Small ribosomal subunit protein mS27 (MRPS27) in Homo sapiens (entries 1 to 263 of 791)

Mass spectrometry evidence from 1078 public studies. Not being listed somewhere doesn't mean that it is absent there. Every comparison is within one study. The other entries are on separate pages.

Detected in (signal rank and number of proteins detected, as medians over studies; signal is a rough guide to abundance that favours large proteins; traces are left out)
- N/TERT-1 keratinocytes; #500 of 6900 (1 study)
- cultured breast cell line; #560 of 6900 (1 study)
- proximal tubular epithelial cells; #580 of 6400 (1 study)
- HBLAK cells; #360 of 2400 (1 study)
- KYSE-270 cells; #700 of 8300 (1 study)
- RC-K8 cells; #820 of 7800 (1 study)
- prostate cancer cells; #790 of 7100 (3 studies, 340 to 1500)
- colon goblet cells; #820 of 6800 (1 study)
- valve interstitial cells; #890 of 7600 (1 study)
- Huh7 cells (Homo sapiens with MERS coronavirus); #860 of 6900 (1 study)
- LNCaP AI cells; #860 of 6700 (1 study)
- prostate tumor orthograft (Homo sapiens with Mus musculus); #570 of 3000 (1 study)
- VM-Cub-1 cells; #520 of 2400 (1 study)
- SU.86.86 cells; #960 of 7900 (1 study)
- Huh7 cells (Homo sapiens with Severe acute respiratory syndrome coronavirus 2); #950 of 7600 (1 study)
- MDA-MB-231-LM2 cells; #820 of 5600 (1 study)
- induced hepatocytes; #880 of 5900 (1 study)
- RD cells; #1000 of 7700 (2 studies, 810 to 1200)
- HMC3 cells; #1000 of 8100 (2 studies, 920 to 1200)
- TT cells; #1100 of 8100 (1 study)
- PSN1 cells; #1100 of 8900 (1 study)
- HEK293T cells (Homo sapiens with Severe acute respiratory syndrome coronavirus 2); #870 of 5200 (1 study)
- transplanted colon organoids; #840 of 4700 (1 study)
- DKFZ-BT66 cells; #930 of 5700 (1 study)
- skeletal muscle myotubes; #740 of 3600 (1 study)
- 293T cells (Homo sapiens with Severe acute respiratory syndrome coronavirus 2); #1100 of 7600 (1 study)
- A549 cells (Homo sapiens with Simian adenovirus Y25 with Severe acute respiratory syndrome coronavirus 2); #1000 of 6400 (1 study)
- BT-474 cells; #970 of 5800 (4 studies, 560 to 1900)
- NCI-H660 cells; #1200 of 9500 (1 study)
- patient-derived tumoroids; #1100 of 6600 (1 study)
- lymphoma cell lines; #1200 of 9100 (1 study)
- LUHMES cells; #900 of 4700 (2 studies, 360 to 1400)
- OVCAR-3 cells; #1200 of 8700 (2 studies, 730 to 1700)
- BT12 cells; #640 of 2400 (1 study)
- glioma stem cells; #1100 of 7000 (3 studies, 840 to 2300)
- GSC456 glioblastoma stem cells; #1100 of 7000 (1 study)
- T24 cells; #1000 of 5700 (3 studies, 600 to 1400)
- OE19 cells; #770 of 3200 (1 study)
- MCF10A cells; #1100 of 6000 (8 studies, middle half 750 to 1400)
- iPSC-derived myoblasts; #1000 of 5700 (1 study)
- RT-112 cells; #700 of 2600 (1 study)
- tumor pericytes; #1000 of 5600 (1 study)
- MEG-01 cells; #1200 of 7300 (2 studies, 860 to 1500)
- NT2 cells; #1100 of 6100 (2 studies, 880 to 1300)
- HT-29 cells; #1200 of 7100 (6 studies, 570 to 1900)
- H1299 cells; #1200 of 7300 (3 studies, 1000 to 1600)
- SW1463 cells; #1300 of 8600 (1 study)
- MFM223 and MDA-MB-231 cells; #1200 of 6900 (1 study)
- colon cancer cells; #1100 of 6100 (1 study)
- ovarian clear cell carcinoma cells; #1100 of 6100 (1 study)
- iPSC-derived cardiomyocytes; #1100 of 6000 (7 studies, 880 to 1600)
- MOLM-13 cells; #1300 of 7600 (2 studies, 670 to 1900)
- NCI-H23 cells; #1100 of 5400 (2 studies, 570 to 1600)
- gastric cancer cell lines; #1300 of 7500 (1 study)
- A2780 cells; #1300 of 7300 (3 studies, 1200 to 2000)
- myocardium; #790 of 2800 (1 study)
- CHME3 cells; #910 of 3800 (1 study)
- OECM-1 cells; #1200 of 6700 (1 study)
- teratoma; #890 of 3400 (1 study)
- NB1 cells; #1400 of 8300 (2 studies, 850 to 2000)
- RH36 cells; #1000 of 4300 (1 study)
- Expi293F cells; #900 of 3400 (1 study)
- pancreatic cancer cells; #1200 of 6300 (3 studies, 560 to 1800)
- KM12C cells; #1300 of 6800 (1 study)
- pericytes; #1300 of 6500 (1 study)
- EA.hy926 cells; #1400 of 7900 (2 studies)
- colon organoids; #1200 of 5400 (2 studies, 860 to 1500)
- KM12 cells; #1200 of 5500 (2 studies, 1100 to 1300)
- Panc-1 cells; #1200 of 6200 (6 studies, 510 to 2400)
- kidney tubulointerstitium; #1300 of 6800 (1 study)
- HCT116 cells; #1200 of 5400 (31 studies, middle half 950 to 1500)
- T-REx-293 cells; #1300 of 7100 (2 studies, 1100 to 1600)
- EBC-1 cells; #1300 of 7100 (1 study)
- CD4+ CAR-T cells; #1100 of 5100 (1 study)
- LNCaP cells; #1100 of 5000 (8 studies, middle half 960 to 1400)
- OV231 cells; #1400 of 7200 (1 study)
- MIA PaCa-2 cells; #1200 of 6100 (9 studies, middle half 880 to 1800)
- HEK293T cells; #1200 of 5600 (40 studies, middle half 960 to 1500)
- A375 cells; #1200 of 6000 (13 studies, middle half 1000 to 1800)
- TIG-3 cells; #1300 of 6700 (1 study)
- SNU-C5 cells (Homo sapiens with Escherichia coli); #1500 of 9100 (1 study)
- MCF7 and T47D cells; #1400 of 7400 (1 study)
- iPSC-derived cardiac cells; #1300 of 6800 (1 study)
- GP2d cells; #1300 of 6200 (1 study)
- RCC4 cells; #1300 of 6300 (1 study)
- trophectoderm-like cells; #1500 of 8600 (1 study)
- interventricular septum; #1200 of 5400 (1 study)
- UM-UC-3 cells; #1100 of 4100 (2 studies, 780 to 1400)
- Calu-3 cells; #1400 of 7400 (2 studies, 890 to 2000)
- DAOY cells; #1300 of 5900 (2 studies, 1100 to 1500)
- OVCAR-8 cells; #1300 of 6000 (3 studies, 1000 to 2200)
- 293T cells; #1200 of 5400 (2 studies, 1000 to 1400)
- LS1034 cells; #1500 of 7900 (1 study)
- SNU-C5 cells; #1500 of 8000 (1 study)
- HL-60 cells; #1200 of 5500 (4 studies, 1200 to 1500)
- KM12SM cells; #1400 of 6700 (1 study)
- pancreatic cancer cell lines; #1000 of 3500 (1 study)
- triple-negative breast cancer cells; #810 of 2300 (1 study)
- HMy2.C1R cells; #1500 of 7700 (1 study)
- cholangiocytes; #1500 of 7500 (1 study)
- A549-ACE2 cells; #1300 of 5700 (3 studies, 1200 to 3200)
- bladder cancer cell lines; #1200 of 4900 (1 study)
- A431 cells; #1400 of 6200 (4 studies, 1100 to 1800)
- occipital artery; #1100 of 4200 (1 study)
- T47D cells; #1100 of 4300 (8 studies, middle half 1000 to 1300)
- SK-MEL-147 cells; #1500 of 8000 (1 study)
- pluripotent stem cells; #1300 of 5600 (1 study)
- D283 Med cells; #1700 of 9600 (1 study)
- Caco-2 cells; #1300 of 5200 (5 studies, 950 to 3500)
- U1 cells (Homo sapiens with Human immunodeficiency virus 1); #1400 of 6400 (1 study)
- SCaBER cells; #1300 of 5400 (1 study)
- Huh7 cells; #1500 of 7300 (10 studies, middle half 1200 to 1900)
- NALM-6 cells; #1600 of 8100 (1 study)
- SH-SY5Y cells; #1500 of 7300 (14 studies, middle half 1200 to 1900)
- glioblastoma stem cells; #970 of 2900 (2 studies, 750 to 1200)
- RPE1 cells; #1200 of 4600 (3 studies, 1200 to 1500)
- CuFi-5 cells; #1100 of 3700 (1 study)
- induced pluripotent stem cells; #1500 of 7300 (18 studies, middle half 1100 to 1800)
- A549-ACE2 cells (Homo sapiens with Severe acute respiratory syndrome coronavirus 2); #1400 of 5700 (3 studies, 1300 to 3100)
- cultured cancer cells; #1700 of 8300 (1 study)
- BLM cells; #1600 of 7700 (1 study)
- HEK293 cells; #1400 of 6000 (47 studies, middle half 1200 to 1700)
- BT-549 cells; #1400 of 5900 (4 studies, 1100 to 1700)
- QH cells; #1100 of 3500 (1 study)
- SK-BR-3 cells; #1400 of 5600 (3 studies, 450 to 3200)
- RKO cells; #1400 of 5600 (8 studies, middle half 1100 to 1500)
- LX-2 cells; #1600 of 7300 (2 studies, 1400 to 1800)
- SW620 cells; #1500 of 6500 (5 studies, 930 to 1600)
- ME-1 cells; #1400 of 5800 (1 study)
- HepG2 cells; #1400 of 5800 (21 studies, middle half 1100 to 1700)
- HSMM-C3 cells; #1200 of 4100 (1 study)
- urothelial tumor cells; #1100 of 3700 (1 study)
- MRC-5 cells (Homo sapiens with Simian adenovirus Y25 with Severe acute respiratory syndrome coronavirus 2); #1400 of 5900 (1 study)
- HepAD38 cells; #1200 of 4400 (1 study)
- HEL cells; #1400 of 5500 (1 study)
- rectal cancer; #1200 of 4000 (1 study)
- OE33 cells; #1300 of 4600 (2 studies, 970 to 1600)
- K562 cells; #1500 of 6200 (20 studies, middle half 1200 to 1900)
- 22Rv1 cells; #1400 of 5200 (7 studies, 720 to 1800)
- MRC-5 cells; #1500 of 5900 (1 study)
- MEL202 R625G-DEG cells; #1700 of 7900 (1 study)
- pericytes (Homo sapiens with Severe acute respiratory syndrome coronavirus 2); #1500 of 6500 (1 study)
- left ventricle; #1300 of 5000 (5 studies, 1200 to 1900)
- imBMEP-A cells; #1100 of 3500 (1 study)
- pericytes (Homo sapiens with Human immunodeficiency virus 1 with Severe acute respiratory syndrome coronavirus 2); #1500 of 6500 (1 study)
- gingival epithelial cells; #640 of 1100 (1 study)
- BE(2)-C cells; #1400 of 5400 (2 studies, 940 to 1900)
- kidney tubular epithelial cells; #1800 of 9200 (1 study)
- SW480 cells; #1600 of 6700 (8 studies, middle half 1300 to 1700)
- osteosarcoma cells; #1600 of 7100 (1 study)
- iPSC-derived neural cells; #1800 of 8300 (1 study)
- BT-20 cells; #1500 of 6000 (2 studies, 1300 to 1700)
- PLB-985 cells; #1500 of 5900 (1 study)
- SK-MEL-2 cells; #1600 of 6600 (1 study)
- HAP1 cells; #1600 of 7100 (11 studies, middle half 1100 to 2000)
- embryoid bodies; #1700 of 7200 (1 study)
- mobilized peripheral blood CD34+ cells; #1800 of 8300 (1 study)
- H441 cells; #1700 of 7600 (3 studies, 1500 to 2000)
- enteroids; #1600 of 6300 (1 study)
- neural progenitor cells; #1700 of 7300 (3 studies, 1000 to 1900)
- AC16 cells; #1600 of 6500 (2 studies, 1500 to 1700)
- trophoblast stem cells; #1400 of 5200 (2 studies, 1200 to 1600)
- Merkel cell carcinoma xenograft tumor (Homo sapiens with Mus musculus); #2000 of 11000 (1 study)
- urothelial tumoroids; #1200 of 3800 (1 study)
- C-28/I2 cells; #1200 of 3800 (1 study)
- SD-1 cells; #1500 of 5700 (1 study)
- leukemic stem/progenitor cells; #1800 of 7800 (1 study)
- heart left ventricle; #1300 of 4300 (4 studies, 990 to 1700)
- 143B cells; #1300 of 4500 (1 study)
- A549 cells (Homo sapiens with Human adenovirus C serotype 5); #1500 of 5600 (1 study)
- Calu-3 cells (Homo sapiens with Severe acute respiratory syndrome coronavirus 2); #1700 of 7400 (4 studies, 1200 to 2400)
- iPS cells; #1200 of 3400 (5 studies, 390 to 1600)
- HPNE cells; #1400 of 4900 (1 study)
- right atrium; #1500 of 5200 (2 studies, 1400 to 1600)
- PNT1A cells; #1500 of 5300 (1 study)
- KCNR cells; #1900 of 8700 (1 study)
- U2OS cells; #1400 of 5000 (19 studies, middle half 1200 to 1700)
- IMR-90 cells; #1700 of 7500 (1 study)
- SUM159PT cells; #1500 of 5600 (5 studies, 720 to 2200)
- NCI-H1975 cells; #1800 of 7900 (1 study)
- A375R cells; #1500 of 5600 (1 study)
- iPSC-derived neuronal cells; #1800 of 7600 (1 study)
- SK-N-BE(2) cells; #1600 of 6600 (2 studies, 1500 to 1800)
- Ramos cells; #1400 of 4500 (5 studies, 1100 to 1800)
- Kasumi-1 cells; #1400 of 4500 (3 studies, 900 to 1800)
- SNU-423 cells; #1700 of 6600 (1 study)
- cultured adipocytes; #1600 of 6000 (1 study)
- left atrium; #1500 of 5300 (1 study)
- OCI-AML2 cells; #1500 of 5200 (2 studies, 1200 to 1700)
- Hep3B2.1-7 cells; #1700 of 6600 (1 study)
- HUVEC; #1700 of 6500 (5 studies, 840 to 3200)
- LS180 cells; #2100 of 11000 (1 study)
- SW1990 cells; #1700 of 7000 (1 study)
- Huh7 cells (Homo sapiens with SARS coronavirus); #1700 of 6500 (1 study)
- cancer cell lines; #1700 of 6900 (2 studies, 1300 to 2200)
- SUIT-2.028 cells; #860 of 1700 (1 study)
- A549 cells (Homo sapiens with Influenza B virus); #1500 of 5300 (1 study)
- GAMG cells; #1700 of 7000 (2 studies, 1600 to 1900)
- HD-MB03 cells; #1400 of 4300 (2 studies, 890 to 1800)
- temporal artery; #1300 of 4200 (1 study)
- Flp-In T-REx 293 cells; #1900 of 8300 (1 study)
- giant cell tumor of bone cells; #1800 of 7000 (1 study)
- HPAC cells; #1600 of 6100 (1 study)
- AML blasts; #1600 of 5800 (2 studies, 1400 to 1800)
- B-ALL cells; #900 of 1800 (1 study)
- A549 cells; #1700 of 6400 (25 studies, middle half 1300 to 1900)
- H1792 cells; #1100 of 2900 (1 study)
- HEK293 Flp-In cells; #1900 of 8400 (1 study)
- low-grade serous ovarian cancer cells; #1200 of 3400 (1 study)
- 1411H cells; #970 of 2100 (1 study)
- Ewing sarcoma cells; #1800 of 7300 (1 study)
- WM239A cells; #1800 of 7200 (1 study)
- SK-N-SH cells; #1200 of 3300 (1 study)
- MNT-1 cells; #1600 of 5800 (2 studies, 1200 to 2000)
- Mast97 cells; #2000 of 8700 (1 study)
- U-87 MG cells; #1800 of 7400 (3 studies, 94 to 2000)
- midbrain organoids; #1700 of 6300 (1 study)
- MelJuSo cells; #1500 of 5000 (2 studies, 1400 to 1700)
- HaCaT cells; #1600 of 5800 (5 studies, 770 to 2900)
- SW1710 cells; #1100 of 2500 (1 study)
- telencephalic organoids; #1700 of 5900 (1 study)
- intestinal epithelial cell monolayers; #1600 of 5500 (1 study)
- lymphoblastoid cells; #1300 of 3600 (2 studies)
- limbal epithelial stem cells; #1400 of 4100 (1 study)
- TEX cells; #1800 of 6800 (1 study)
- mesangial cells; #1800 of 6800 (1 study)
- 451Lu cells; #1400 of 4000 (1 study)
- MCF-7 cells; #1500 of 4700 (27 studies, middle half 1200 to 1700)
- Capan-2 cells; #1500 of 4900 (1 study)
- MAST109 cells; #2000 of 8700 (1 study)
- A549 cells (Homo sapiens with Influenza A virus); #1800 of 7100 (4 studies, 1400 to 2600)
- HCCLM3 cells; #1700 of 5800 (1 study)
- dermal microvascular endothelial cells; #1800 of 6700 (2 studies)
- iPSC-derived endothelial cells; #1800 of 6700 (1 study)
- bone marrow stromal stem cells; #1300 of 3700 (1 study)
- embryonic stem cells; #1900 of 7100 (6 studies, 980 to 2100)
- SIG-M5 cells; #1700 of 5800 (1 study)
- intestinal organoid monolayers (Homo sapiens with microbial community); #1800 of 6300 (1 study)
- MDA-MB-468 cells; #1700 of 5600 (5 studies, 950 to 2900)
- ERα-CALUX cells; #1500 of 4700 (1 study)
- glioblastoma cells; #1800 of 6400 (5 studies, 1100 to 3400)
- COR-L24 cells; #2100 of 8500 (1 study)
- A673 cells; #1700 of 5900 (2 studies, 1000 to 2400)
- QBI-293 cells; #1900 of 7000 (1 study)
- neural stem cells; #2100 of 8400 (2 studies, 2000 to 2100)
- OCI-AML5 cells; #1700 of 5900 (1 study)
- PC-3 cells; #1700 of 5800 (10 studies, middle half 1400 to 1900)
- bone marrow plasma cells; #1600 of 4900 (2 studies, 1300 to 1900)
- fibroblasts (Homo sapiens with human cytomegalovirus); #1800 of 6600 (1 study)
- Hs 578T cells; #1700 of 5600 (2 studies, 1200 to 2200)
- right ventricle myocardium; #1200 of 2600 (1 study)
- Huh1 cells; #1700 of 5900 (2 studies, 1600 to 1900)
- VCaP cells; #1800 of 6300 (2 studies, 1500 to 2100)
- EGI-1 cells; #1700 of 5800 (1 study)
- 1BR3-hTERT cells; #2000 of 7400 (1 study)
- SCC61 cells; #1300 of 3300 (1 study)
- C3A cells; #1300 of 3400 (1 study)
- WPMY-1 cells; #1300 of 3100 (1 study)
- acute myeloid leukemia cells; #1500 of 4300 (1 study)
- MV4-11 cells; #1800 of 6300 (6 studies, 630 to 2400)
- jejunal enteroids; #1900 of 6700 (1 study)
- MDA-MB-231 cells; #1600 of 4900 (30 studies, middle half 1400 to 2000)
- BxPC-3 cells; #1300 of 3300 (3 studies, 1300 to 1600)